Elp1, Elongator complex protein 1, Mus musculus (entries 1 to 177 of 355)

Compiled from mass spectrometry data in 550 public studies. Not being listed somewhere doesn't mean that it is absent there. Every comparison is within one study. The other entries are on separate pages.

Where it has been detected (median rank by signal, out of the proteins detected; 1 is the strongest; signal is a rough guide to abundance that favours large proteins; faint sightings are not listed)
• embryo head [no. 270 of 7400 (1 study)]
• B16-F10 cells [no. 280 of 7400 (1 study)]
• spermatogonia [no. 350 of 5900 (2 studies, 300 to 400)]
• spermatocytes [no. 390 of 7000 (1 study)]
• somites [no. 470 of 7500 (1 study)]
• anterior presomitic mesoderm [no. 470 of 7500 (1 study)]
• posterior presomitic mesoderm [no. 510 of 7400 (1 study)]
• LLC cells [no. 470 of 5500 (1 study)]
• lymph node T cells [no. 600 of 7000 (1 study)]
• head [no. 550 of 5800 (1 study)]
• neocortex [no. 530 of 5100 (1 study)]
• immortalized macrophages [no. 540 of 4900 (1 study)]
• blood progenitor cells [no. 720 of 8300 (1 study)]
• tail tendon [no. 390 of 2300 (1 study)]
• B16 cells [no. 610 of 5600 (1 study)]
• cortical neurons (Mus musculus with West Nile virus) [no. 590 of 4800 (1 study)]
• retinal progenitor cells [no. 600 of 4700 (1 study)]
• embryonic cerebral cortex [no. 730 of 6200 (2 studies, 560 to 900)]
• activated CD4+ T cells [no. 630 of 4600 (2 studies, 550 to 720)]
• NSC-34 cells [no. 770 of 6300 (1 study)]
• spinal cord neural stem cells [no. 730 of 5400 (1 study)]
• gastruloids [no. 720 of 5000 (1 study)]
• mini-oocytes [no. 800 of 6000 (1 study)]
• ML-1 cells [no. 870 of 7000 (1 study)]
• MIN6 cells [no. 780 of 5600 (2 studies, 710 to 860)]
• pancreatic epithelial cells [no. 800 of 5400 (1 study)]
• lens [no. 620 of 3100 (2 studies, 600 to 640)]
• neural progenitor cells [no. 780 of 4600 (2 studies, 670 to 880)]
• N9 microglia [no. 960 of 6300 (1 study)]
• pluripotent stem cells [no. 1100 of 7000 (1 study)]
• embryonic stem cells [no. 890 of 4900 (26 studies, middle half 670 to 1400)]
• colon epithelial cells [no. 1100 of 6800 (3 studies, 1000 to 2900)]
• hippocampal neurons [no. 1200 of 7300 (2 studies, 1000 to 1300)]
• neuroblastoma tumor [no. 1300 of 8200 (2 studies, 930 to 1600)]
• Ba/F3 cells [no. 980 of 4900 (3 studies, 890 to 1300)]
• activated B cells [no. 1200 of 7800 (2 studies, 1000 to 1400)]
• fibroblasts [no. 1100 of 6400 (2 studies, 1100 to 1200)]
• pre-B cells [no. 800 of 3100 (1 study)]
• forebrain [no. 1300 of 7600 (1 study)]
• immortalized bone marrow-derived macrophages [no. 1000 of 5100 (3 studies, 920 to 1300)]
• E0771 cells [no. 1100 of 6000 (1 study)]
• muscle satellite cells [no. 780 of 2700 (1 study)]
• NIH-3T3 cells [no. 1100 of 4900 (7 studies, 820 to 2300)]
• cytotoxic T cells [no. 1200 of 6600 (5 studies, 1100 to 1500)]
• midbrain [no. 1100 of 5100 (1 study)]
• pancreatic islets [no. 1200 of 5700 (6 studies, 800 to 2100)]
• thalamus [no. 1500 of 8800 (1 study)]
• B cells [no. 1400 of 6800 (2 studies, 1100 to 1600)]
• cortical astrocytes [no. 1400 of 6500 (1 study)]
• activated splenocytes [no. 1200 of 5000 (1 study)]
• hepatoma cells [no. 1600 of 8600 (1 study)]
• iKras PDAC cells [no. 1300 of 5100 (1 study)]
• MEF cells [no. 1300 of 5100 (1 study)]
• Th17 cells [no. 1200 of 4600 (2 studies, 960 to 1500)]
• BV-2 cells [no. 1400 of 6000 (5 studies, 1100 to 2300)]
• hematopoietic progenitor cells [no. 1500 of 6600 (1 study)]
• neural stem cells [no. 1100 of 4000 (3 studies, 480 to 1200)]
• MH22a cells [no. 1400 of 6300 (1 study)]
• cortical neurons [no. 1300 of 4900 (9 studies, middle half 620 to 1700)]
• γδT17 cells [no. 1400 of 6100 (1 study)]
• naive CD8+ T cells [no. 1300 of 4700 (2 studies, 860 to 1700)]
• T cells [no. 1500 of 6100 (3 studies, 1300 to 1800)]
• Th2 cells [no. 1600 of 7200 (2 studies, 940 to 2200)]
• inhibitory forebrain neurons [no. 1200 of 3800 (1 study)]
• glomeruli [no. 1900 of 9700 (1 study)]
• Pfa1 cells [no. 1200 of 4100 (1 study)]
• MutuDC cells [no. 1500 of 6400 (1 study)]
• skin fibroblasts [no. 1400 of 5400 (1 study)]
• BMA3.1A7 cells [no. 1400 of 5500 (1 study)]
• IMG microglial cells [no. 1700 of 7700 (2 studies, 1500 to 1900)]
• spinal cord stem cell cultures [no. 1400 of 4900 (1 study)]
• AML cells [no. 1500 of 5600 (1 study)]
• LM3 cells [no. 1500 of 5800 (1 study)]
• spleen B cells [no. 1600 of 5900 (2 studies, 1500 to 1600)]
• C2C12 cells [no. 1600 of 6100 (2 studies, 1500 to 1600)]
• preCFU-E bone marrow progenitors [no. 1300 of 4400 (1 study)]
• cortical cultures (Mus musculus with Human alphaherpesvirus 1) [no. 1300 of 4100 (1 study)]
• CLU177 cells [no. 1300 of 4100 (1 study)]
• ovary [no. 1700 of 6900 (2 studies, 1700 to 1800)]
• T-cell blasts [no. 1300 of 4100 (1 study)]
• bone marrow pro/pre-B cells [no. 1400 of 4200 (1 study)]
• pancreas [no. 1900 of 7400 (2 studies, 1600 to 2100)]
• CD4+ T cells [no. 1800 of 6600 (8 studies, middle half 1400 to 2500)]
• primary neurons [no. 2100 of 9200 (1 study)]
• thymus [no. 1900 of 7800 (3 studies, 1700 to 2000)]
• intestinal organoids [no. 1600 of 5300 (2 studies, 1400 to 1900)]
• Neuro-2a cells [no. 1900 of 7200 (2 studies, 1500 to 2300)]
• embryonic fibroblasts [no. 1700 of 5500 (23 studies, middle half 1100 to 1800)]
• colon (Mus musculus with Citrobacter rodentium) [no. 1500 of 4700 (1 study)]
• neural retina [no. 1800 of 6200 (2 studies, 1700 to 1900)]
• cortical cultures [no. 1500 of 4200 (1 study)]
• hypothalamus [no. 1800 of 6200 (6 studies, 1200 to 2600)]
• round spermatids [no. 1800 of 6100 (2 studies, 1200 to 2300)]
• testis [no. 1900 of 7200 (5 studies, 1200 to 3200)]
• lung tumor-derived cells [no. 970 of 1800 (1 study)]
• mIMCD-3 cells [no. 1600 of 5100 (2 studies, 1500 to 1800)]
• circle of Willis [no. 1400 of 4000 (1 study)]
• lung tumor [no. 1600 of 5000 (2 studies, 1000 to 2200)]
• cardiac outflow tract [no. 1800 of 6200 (1 study)]
• CD8+ T cells [no. 1900 of 6500 (14 studies, middle half 1300 to 2500)]
• gonadal white adipocytes [no. 2100 of 7600 (1 study)]
• preMegE bone marrow progenitors [no. 1500 of 4200 (1 study)]
• mixed forebrain culture [no. 1400 of 3300 (1 study)]
• lineage-negative bone marrow cells [no. 1500 of 4000 (1 study)]
• leukemia stem cells [no. 1800 of 6100 (2 studies, 1400 to 2300)]
• preosteoclasts [no. 1800 of 5600 (1 study)]
• MPC3 cells [no. 1200 of 2500 (1 study)]
• RAW264.7 cells [no. 1700 of 5100 (4 studies, 1100 to 2200)]
• nucleus pulposus [no. 1600 of 4300 (1 study)]
• astrocytes [no. 2000 of 6800 (2 studies, 850 to 3200)]
• pancreatic cancer organoids [no. 1700 of 5100 (1 study)]
• podocytes [no. 1800 of 5500 (2 studies, 1600 to 2100)]
• CT26 cells [no. 1100 of 2100 (1 study)]
• kidney glomerulus [no. 2300 of 8800 (1 study)]
• kidney tubules [no. 2000 of 6600 (1 study)]
• hepatocytes [no. 2200 of 7600 (3 studies, 1400 to 4100)]
• Hoxb8 progenitor cells [no. 1700 of 4800 (1 study)]
• brain [no. 1900 of 5600 (37 studies, middle half 1300 to 2500)]
• prefrontal cortex [no. 1900 of 5600 (4 studies, 1600 to 2100)]
• embryo [no. 1900 of 5400 (2 studies, 580 to 3100)]
• back skin [no. 1500 of 3600 (1 study)]
• full-grown oocytes [no. 1600 of 3800 (2 studies, 1200 to 2000)]
• cancer-associated fibroblasts [no. 2000 of 5500 (1 study)]
• Hepa 1-6 cells [no. 2300 of 7800 (1 study)]
• tenocytes [no. 2100 of 6200 (1 study)]
• Pfa1 embryonic fibroblasts [no. 1200 of 1900 (1 study)]
• spleen [no. 2300 of 7500 (9 studies, middle half 2000 to 2600)]
• colon epithelium (Mus musculus with Citrobacter rodentium) [no. 2100 of 6300 (1 study)]
• retina [no. 1800 of 4600 (8 studies, middle half 1200 to 2100)]
• kidney medullary cells [no. 1800 of 4200 (1 study)]
• forebrain excitatory neurons [no. 1800 of 4700 (1 study)]
• pericytes [no. 1900 of 5000 (1 study)]
• naive CD4+ T cells [no. 1800 of 4200 (2 studies, 1600 to 2000)]
• mammary tumor cells [no. 1400 of 2700 (1 study)]
• forepaw [no. 1600 of 3500 (1 study)]
• hippocampus [no. 1900 of 4700 (30 studies, middle half 1400 to 2500)]
• osteoclasts [no. 1700 of 3400 (1 study)]
• AML12 cells [no. 1800 of 4100 (3 studies, 1600 to 2300)]
• activated T cells [no. 1400 of 2300 (1 study)]
• adipose tissue [no. 2300 of 6500 (1 study)]
• natural killer cells [no. 2000 of 4600 (2 studies)]
• fetal liver HSPCs [no. 1800 of 3800 (1 study)]
• bone marrow-derived macrophages [no. 2300 of 6200 (8 studies, middle half 2100 to 2500)]
• nucleus accumbens [no. 2200 of 5400 (1 study)]
• cerebral cortex [no. 2200 of 5600 (12 studies, middle half 1700 to 2800)]
• bone marrow [no. 2600 of 7600 (2 studies, 2400 to 2800)]
• peritoneal exudate cells [no. 2000 of 4700 (1 study)]
• cortico-hippocampal neurons [no. 1900 of 3800 (1 study)]
• cerebellum [no. 2300 of 5700 (6 studies, 1800 to 2800)]
• reticulocytes [no. 1300 of 1900 (1 study)]
• diaphragm [no. 2400 of 6100 (1 study)]
• subcutaneous adipose tissue [no. 2900 of 8700 (1 study)]
• CGR8 cells [no. 2400 of 6000 (1 study)]
• Paneth cells [no. 2100 of 4600 (1 study)]
• cortical GFP-negative cells [no. 2100 of 4700 (1 study)]
• visceral adipose tissue [no. 2900 of 8700 (1 study)]
• thoracic aorta [no. 2800 of 7900 (1 study)]
• Paneth cells (Mus musculus with Salmonella enterica) [no. 2100 of 4600 (1 study)]
• primary myoblasts [no. 2200 of 5000 (2 studies, 2200 to 2300)]
• heart left ventricle [no. 2200 of 5000 (3 studies, 1500 to 2900)]
• dorsal root ganglion [no. 2800 of 7900 (3 studies, 1400 to 3400)]
• muscle stem cells [no. 2400 of 5900 (2 studies, 1800 to 3100)]
• spinal cord macrophages [no. 2900 of 8400 (1 study)]
• ventral tegmental area [no. 1800 of 3200 (1 study)]
• colon [no. 3000 of 8800 (3 studies, 2200 to 3600)]
• lens fiber cells [no. 1500 of 2300 (1 study)]
• peritoneal mast cells [no. 2200 of 4700 (1 study)]
• paw skin [no. 2700 of 6900 (2 studies, 2500 to 2900)]
• soleus muscle [no. 2300 of 5000 (3 studies, 2200 to 2900)]
• alveolar macrophages [no. 2100 of 4000 (1 study)]
• granulosa cells [no. 1800 of 3200 (1 study)]
• marginal zone B cells [no. 2300 of 4900 (1 study)]
• cortical thymic epithelial cells [no. 1800 of 2900 (1 study)]
• splenic marginal zone B cells [no. 2300 of 4900 (1 study)]
• spinal cord [no. 1900 of 3500 (3 studies, 1500 to 2300)]
• lung adenocarcinoma cells [no. 2500 of 5500 (1 study)]
• cultured hippocampal neurons [no. 2200 of 4400 (1 study)]